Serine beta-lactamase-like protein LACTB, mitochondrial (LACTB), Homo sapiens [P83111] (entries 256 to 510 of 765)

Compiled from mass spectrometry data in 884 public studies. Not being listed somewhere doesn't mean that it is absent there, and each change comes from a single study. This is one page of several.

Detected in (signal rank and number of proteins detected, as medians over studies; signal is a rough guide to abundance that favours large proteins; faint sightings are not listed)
HPNE cells — no. 2000 of 4900 (1 study)
HSMM-C3 cells — no. 1800 of 4100 (1 study)
frontal cortex — no. 1800 of 4100 (1 study)
craniopharyngioma — no. 1700 of 3600 (1 study)
MRC-5 cells (Homo sapiens with Simian adenovirus Y25 with Severe acute respiratory syndrome coronavirus 2) — no. 2200 of 5900 (1 study)
bronchial epithelial cells — no. 2100 of 5500 (1 study)
cardiac organoids — no. 2100 of 5200 (2 studies, 2000 to 2200)
colorectal cancer organoids — no. 2300 of 6300 (2 studies, 2200 to 2300)
colon mucosa — no. 1800 of 3700 (4 studies, 1600 to 2000)
PSN1 cells — no. 2700 of 8900 (1 study)
limbal epithelial stem cells — no. 1900 of 4100 (1 study)
umbilical vein endothelial cells — no. 2200 of 5600 (4 studies, 1400 to 2500)
MDA-MB-231 cells — no. 2200 of 5600 (25 studies, middle half 1600 to 2700)
glioblastoma stem cells — no. 1600 of 2900 (2 studies, 1100 to 2000)
LS180 cells — no. 3100 of 11000 (1 study)
endothelial colony forming cells — no. 2700 of 8300 (1 study)
testis — no. 2200 of 5700 (1 study)
subcutaneous adipose tissue — no. 2000 of 4800 (2 studies, 1700 to 2400)
sperm — no. 2400 of 6800 (2 studies, 1900 to 2900)
KM12SM cells — no. 2400 of 6700 (1 study)
gastric cancer cell lines — no. 2600 of 7500 (1 study)
esophagus — no. 2300 of 5900 (2 studies, 2100 to 2500)
SNU-387 cells — no. 2400 of 6300 (2 studies, 1600 to 3100)
NCH82 cells — no. 1500 of 2600 (1 study)
T24 cells — no. 2600 of 7700 (2 studies, 2300 to 3000)
NCI-H838 cells — no. 1700 of 3100 (1 study)
platelets — no. 1800 of 3500 (4 studies, 1700 to 2300)
cardiac microtissues — no. 1600 of 2800 (1 study)
chronic lymphocytic leukemia cells — no. 1900 of 3800 (3 studies, 1300 to 2300)
SK-MEL-239 cells — no. 2100 of 4700 (1 study)
skin fibroblasts — no. 2000 of 4500 (6 studies, 590 to 2800)
Calu-3 cells — no. 2600 of 7400 (2 studies, 1800 to 3400)
LNCaP AI cells — no. 2500 of 6700 (1 study)
lung tumor — no. 2100 of 4700 (5 studies, 1300 to 3100)
22Rv1 cells — no. 2400 of 6000 (5 studies, 2200 to 3700)
JJN-3 cells — no. 2800 of 8400 (1 study)
HaCaT cells — no. 2600 of 7100 (4 studies, 1300 to 4100)
Calu-3 cells (Homo sapiens with Severe acute respiratory syndrome coronavirus 2) — no. 2600 of 7400 (4 studies, 2100 to 3400)
colorectal tumor — no. 2000 of 4000 (3 studies, 1800 to 2200)
KBM-7 cells — no. 2700 of 7500 (1 study)
A431 cells — no. 2700 of 7900 (3 studies, 2500 to 3500)
T cells — no. 2100 of 4600 (4 studies, 2000 to 2800)
MM.1S cells — no. 2500 of 6400 (6 studies, 1700 to 4200)
adipose-derived stem cells — no. 1700 of 3100 (1 study)
thoracic aorta — no. 2600 of 6800 (1 study)
aortic endothelial cells — no. 2400 of 6100 (2 studies, 1600 to 3200)
bronchial epithelial cells (Homo sapiens with Severe acute respiratory syndrome coronavirus 2) — no. 2300 of 5400 (1 study)
trophectoderm stem cells — no. 1700 of 3000 (1 study)
KURAMOCHI cells — no. 2200 of 5100 (1 study)
NCI-H2030 cells — no. 2400 of 5600 (2 studies, 1600 to 3100)
head and neck squamous cell carcinoma tumor — no. 3000 of 9200 (1 study)
SW1990 cells — no. 2600 of 7000 (1 study)
bone marrow mesenchymal stromal cells — no. 2200 of 4800 (2 studies, 2100 to 2300)
naive T cells — no. 2300 of 5400 (1 study)
KYSE-270 cells — no. 2900 of 8300 (1 study)
mobilized peripheral blood CD34+ cells — no. 2900 of 8300 (1 study)
embryoid bodies — no. 2700 of 7200 (1 study)
CD8+ CAR-T cells — no. 2500 of 6400 (1 study)
Mono-Mac-6 cells — no. 2500 of 6000 (1 study)
Jurkat cells — no. 2600 of 6500 (12 studies, middle half 2200 to 3400)
CD34+ hematopoietic stem/progenitor cells — no. 2700 of 7000 (1 study)
blastocyst — no. 2400 of 5800 (1 study)
mesangial cells — no. 2700 of 6800 (1 study)
colon — no. 2100 of 4400 (4 studies, 1300 to 2500)
hepatocyte-like cells — no. 1800 of 3300 (1 study)
bone marrow mesenchymal progenitor cells — no. 1900 of 3500 (1 study)
pancreas — no. 2600 of 6300 (2 studies)
pancreatic ductal adenocarcinoma xenograft (Homo sapiens with Mus musculus) — no. 1700 of 2800 (1 study)
bladder cancer cell lines — no. 2300 of 4900 (1 study)
SIG-M5 cells — no. 2500 of 5800 (1 study)
pancreatic duct-like organoids — no. 2300 of 5200 (2 studies, 1800 to 2900)
VCaP cells — no. 2600 of 6300 (2 studies, 2500 to 2700)
MDA-MB-468 cells — no. 3400 of 11000 (1 study)
cultured cancer cells — no. 3000 of 8300 (1 study)
CaOV3 cells — no. 2400 of 5000 (1 study)
PC-3 cells — no. 2800 of 6900 (5 studies, 2400 to 4000)
epidermal keratinocytes — no. 1900 of 3400 (2 studies, 1300 to 2600)
intestinal organoid monolayers (Homo sapiens with microbial community) — no. 2700 of 6300 (1 study)
NCI-H1975 cells — no. 2500 of 5500 (2 studies, 1900 to 3100)
breast tumor — no. 2100 of 4100 (5 studies, 1300 to 4400)
HepG2 cells — no. 2800 of 6700 (17 studies, middle half 2300 to 3100)
MM6 cells — no. 2600 of 5900 (1 study)
transplanted colon organoids — no. 2300 of 4700 (1 study)
skin organoid epidermis — no. 2800 of 7100 (1 study)
pancreatic islets — no. 2300 of 4700 (1 study)
skin — no. 2500 of 5200 (3 studies, 460 to 2700)
RC-K8 cells — no. 3000 of 7800 (1 study)
CD8+ T cell clones — no. 1800 of 2800 (1 study)
SK-MEL-28 cells — no. 2900 of 7000 (2 studies, 2100 to 3600)
SeAx cells — no. 2000 of 3500 (1 study)
SD-1 cells — no. 2600 of 5700 (1 study)
pelvis bone marrow — no. 2500 of 5500 (1 study)
enteroids — no. 2700 of 6300 (1 study)
hepatic progenitor cells — no. 2000 of 3400 (1 study)
HPAC cells — no. 2700 of 6100 (1 study)
MCF10A cells — no. 2900 of 6800 (6 studies, 2200 to 4900)
DLD-1 cells — no. 2800 of 6600 (5 studies, 1200 to 4500)
HFFF-TERT fibroblasts (Homo sapiens with Human betaherpesvirus 5) — no. 2900 of 7000 (2 studies, 2700 to 3100)
CD8+ T cells — no. 1900 of 2900 (1 study)
blood neutrophils — no. 2200 of 4000 (6 studies, 1700 to 2400)
HFF-1 cells (Homo sapiens with Monkeypox virus) — no. 2000 of 3000 (1 study)
CD3+ T cells — no. 2000 of 3100 (1 study)
prefrontal cortex — no. 3300 of 8500 (1 study)
D283 Med cells — no. 3500 of 9600 (1 study)
white matter — no. 3000 of 6900 (1 study)
anterior lens capsule — no. 2600 of 5500 (1 study)
HAP1 cells — no. 3000 of 7000 (12 studies, middle half 2400 to 3400)
thyroid gland — no. 2300 of 4100 (2 studies, 1800 to 2800)
neurons — no. 2700 of 5800 (1 study)
diffuse intrinsic pontine glioma cells — no. 2300 of 4100 (1 study)
OCI-AML3 cells — no. 2800 of 6000 (1 study)
pheochromocytoma cells — no. 2200 of 3600 (1 study)
olfactory neuroepithelial cells — no. 2000 of 2900 (1 study)
BT-549 cells — no. 3000 of 7000 (3 studies, 2700 to 3600)
Ishikawa cells — no. 2700 of 5400 (2 studies, 2500 to 2800)
paraganglioma — no. 2100 of 3500 (1 study)
HFFF-TERT fibroblasts (Homo sapiens with human cytomegalovirus) — no. 2800 of 5800 (1 study)
vertebra bone marrow — no. 2700 of 5400 (1 study)
T47D cells — no. 2600 of 5200 (4 studies, 2100 to 3700)
OCI cells — no. 2000 of 2900 (1 study)
gingival fibroblasts (Homo sapiens with Human alphaherpesvirus 1) — no. 2600 of 5200 (1 study)
PEO1 cells — no. 2900 of 6300 (1 study)
tumor pericytes — no. 2800 of 5600 (1 study)
intestinal epithelial cell monolayers — no. 2700 of 5500 (1 study)
BxPC-3 cells — no. 2100 of 3400 (2 studies)
A549-ACE2 cells (Homo sapiens with Severe acute respiratory syndrome-related coronavirus) — no. 2800 of 5700 (1 study)
HMy2.C1R cells — no. 3300 of 7700 (1 study)
bone marrow plasma cells — no. 2600 of 4900 (2 studies, 2400 to 2800)
HT-29 cells — no. 3300 of 8000 (4 studies, 2500 to 4500)
ERα-CALUX cells — no. 2600 of 4700 (1 study)
EOL-1 cells — no. 2800 of 5900 (1 study)
fibroblasts (Homo sapiens with Murine respirovirus) — no. 3200 of 7300 (1 study)
blood platelets — no. 2300 of 3700 (2 studies, 2200 to 2300)
LGG275 astrocytoma cells — no. 2700 of 5300 (1 study)
LS174T cells — no. 2900 of 6000 (1 study)
NCI-H1568 cells — no. 3200 of 7200 (1 study)
peripheral blood leukocytes — no. 2400 of 4100 (1 study)
SKM-1 cells — no. 2900 of 6000 (1 study)
T2 cells — no. 2600 of 4700 (1 study)
low-density neutrophils — no. 2100 of 3200 (1 study)
temporal lobe — no. 2300 of 3800 (1 study)
Huh1 cells — no. 2900 of 5900 (2 studies, 2400 to 3300)
THP-1 cells — no. 2900 of 5900 (12 studies, middle half 2400 to 3600)
HFF cells infected with parasites (Toxoplasma gondii with Homo sapiens) — no. 2400 of 4000 (1 study)
SCC-25 cells — no. 2200 of 3300 (1 study)
OVSAHO cells — no. 2700 of 5000 (1 study)
iPSC-derived cortical neurons — no. 2600 of 4600 (1 study)
cerebral cortex — no. 2900 of 5600 (3 studies, 2800 to 3600)
SK-MEL-2 cells — no. 3100 of 6600 (1 study)
double-positive cells — no. 2900 of 5800 (1 study)
luminal progenitor cells — no. 2900 of 5800 (1 study)
brain microvascular endothelial cells — no. 2800 of 5300 (3 studies, 2000 to 3200)
neutrophils — no. 2200 of 3200 (3 studies, 1700 to 2400)
MV4-11 cells — no. 3200 of 7000 (4 studies, 2500 to 4400)
lentoid bodies — no. 3600 of 8700 (1 study)
RH36 cells — no. 2500 of 4300 (1 study)
retinal pigment epithelium — no. 3300 of 7100 (1 study)
A-498 cells — no. 3300 of 7400 (1 study)
lung endothelial cells — no. 3600 of 8500 (1 study)
GP2d cells — no. 3100 of 6200 (1 study)
H1299 cells — no. 3400 of 7500 (2 studies, 1800 to 5000)
kidney endothelial cells — no. 3600 of 8500 (1 study)
pancreatic cancer cells — no. 3300 of 7000 (2 studies, 2300 to 4300)
Caco-2 cells (Homo sapiens with Severe acute respiratory syndrome coronavirus 2) — no. 3100 of 6300 (2 studies, 2800 to 3400)
olfactory bulb — no. 2300 of 3300 (1 study)
HMEC-1 cells — no. 2300 of 3300 (1 study)
coronary artery endothelial cells — no. 2700 of 4700 (3 studies, 950 to 2800)
pluripotent stem cells — no. 3000 of 5600 (1 study)
cortical organoids — no. 3100 of 6100 (1 study)
induced pluripotent stem cells — no. 3500 of 7700 (12 studies, middle half 2900 to 4100)
Caki-1 cells — no. 2300 of 3400 (1 study)
skin tumor — no. 3200 of 6500 (1 study)
hippocampus — no. 2800 of 4700 (2 studies, 1800 to 3700)
MIA PaCa-2 cells — no. 3300 of 6500 (6 studies, 2300 to 4100)
colorectal adenoma — no. 3000 of 5200 (2 studies, 2800 to 3100)
cerebral organoids — no. 3200 of 6100 (3 studies, 2700 to 3500)
midbrain organoids — no. 3200 of 6300 (1 study)
OCI-AML2 cells — no. 3200 of 6100 (1 study)
PANC-1 cells — no. 3500 of 7200 (4 studies, 2100 to 4300)
brain endothelial cells — no. 3800 of 8500 (1 study)
OV231 cells — no. 3500 of 7200 (1 study)
brain — no. 2900 of 5100 (3 studies, 2900 to 3300)
induced neurons — no. 3600 of 7600 (3 studies, 2700 to 3800)
breast — no. 2900 of 5000 (2 studies, 1300 to 4500)
aortic smooth muscle cells — no. 3000 of 5300 (1 study)
ME-1 cells — no. 3100 of 5800 (1 study)
RD cells — no. 3600 of 7700 (2 studies, 2900 to 4400)
OVCAR-8 cells — no. 3400 of 6600 (1 study)
skull bone marrow — no. 2700 of 4300 (1 study)
SK-MEL-147 cells — no. 3700 of 8000 (1 study)
iPSC-derived neural cells — no. 3800 of 8300 (1 study)
prostate cancer cells — no. 3100 of 5500 (2 studies, 910 to 5300)
SW1463 cells — no. 3900 of 8600 (1 study)
LS1034 cells — no. 3700 of 7900 (1 study)
pancreatic stellate cells — no. 2700 of 4200 (1 study)
tonsil — no. 3000 of 5000 (1 study)
jejunal enteroids — no. 3500 of 6700 (1 study)
CCRF-CEM cells — no. 2500 of 3600 (1 study)
T-REx-293 cells — no. 4000 of 8900 (1 study)
iPSC-derived retinal pigment epithelium — no. 3700 of 7600 (1 study)
temporal cortex — no. 3100 of 5300 (1 study)
kidney tubules — no. 3000 of 5000 (1 study)
iPSC-derived astrocytes (Homo sapiens with JC polyomavirus) — no. 3700 of 7600 (1 study)
iPSC-derived neurons — no. 3600 of 6900 (5 studies, 2200 to 5600)
stem cell-derived cardiomyocyte aggregates — no. 2700 of 4000 (1 study)
RKO cells — no. 3700 of 7100 (4 studies, 2200 to 4700)
HMC3 cells — no. 3900 of 8100 (2 studies, 3200 to 4600)
SKOV3-IP1 cells — no. 3500 of 6300 (1 study)
embryonic stem cells — no. 4000 of 8100 (4 studies, 3000 to 6100)
SH-SY5Y cells — no. 4300 of 9400 (5 studies, 3500 to 5900)
HPAF-II cells — no. 3100 of 4900 (1 study)
MDA-MB-415 cells — no. 2800 of 4000 (1 study)
N/TERT keratinocytes — no. 3000 of 4700 (1 study)
Caco-2 cells — no. 3500 of 6300 (2 studies)
skull — no. 2900 of 4200 (2 studies, 2300 to 3500)
PNT1A cells — no. 3200 of 5300 (1 study)
A1847 cells — no. 2900 of 4400 (1 study)
neural progenitor cells — no. 3700 of 6700 (2 studies, 3100 to 4200)
AGS cells — no. 3300 of 5300 (3 studies, 2900 to 3700)
trophoblast stem cells — no. 3200 of 5200 (2 studies, 2700 to 3800)
iPSC-derived cardiac cells — no. 3700 of 6800 (1 study)
WM239A cells — no. 3800 of 7200 (1 study)
NCI-H660 cells — no. 4400 of 9500 (1 study)
hESC-derived organoids — no. 3800 of 7200 (1 study)
colon organoids — no. 3900 of 7500 (1 study)
BLM cells — no. 4000 of 7700 (1 study)
oral squamous cell carcinoma — no. 3100 of 4600 (1 study)
SK-N-SH cells (Homo sapiens with Severe acute respiratory syndrome coronavirus 2) — no. 3100 of 4600 (1 study)
NCI-H929 cells — no. 4200 of 8500 (1 study)
HBEC3-KT cells — no. 3100 of 4600 (1 study)
perirhinal cortex — no. 3200 of 4900 (1 study)
LM3 cells — no. 3400 of 5300 (1 study)
ovarian tumor — no. 4000 of 7300 (3 studies, 2700 to 4300)
NIH:OVCAR-3 cells — no. 3300 of 4900 (1 study)
VL-17A cells — no. 3700 of 6100 (1 study)
SET-2 cells — no. 3600 of 5900 (1 study)
OVCAR-3 cells — no. 4400 of 8700 (2 studies, 4000 to 4700)
OCI-AML5 cells — no. 3600 of 5900 (1 study)
HEK293T cells — no. 4000 of 7400 (15 studies, middle half 3600 to 4400)
Flp-In T-REx 293 cells — no. 4300 of 8300 (1 study)
PL-21 cells — no. 3600 of 5700 (1 study)
CA1 region of hippocampus — no. 3500 of 5300 (1 study)
EGI-1 cells — no. 3600 of 5800 (1 study)
lymphoma cell lines — no. 4600 of 9100 (1 study)
THP-1 cells (Homo sapiens with Semliki Forest virus) — no. 3400 of 4900 (1 study)
NCI-H292 cells — no. 3700 of 6000 (1 study)
NB1 cells — no. 4400 of 8300 (2 studies, 4300 to 4500)
glioma stem cells — no. 4500 of 8500 (2 studies, 3000 to 6000)
dentate gyrus — no. 3400 of 4900 (1 study)
MelJuSo cells — no. 4000 of 6700 (1 study)
iPSC-derived dopaminergic neurons — no. 4600 of 8800 (1 study)
Flp-In 293 cells — no. 4300 of 7700 (1 study)
BE(2)-C cells — no. 4300 of 7400 (1 study)
MDA-MB-231-LM2 cells — no. 3700 of 5600 (1 study)
articular chondrocytes — no. 4200 of 7200 (1 study)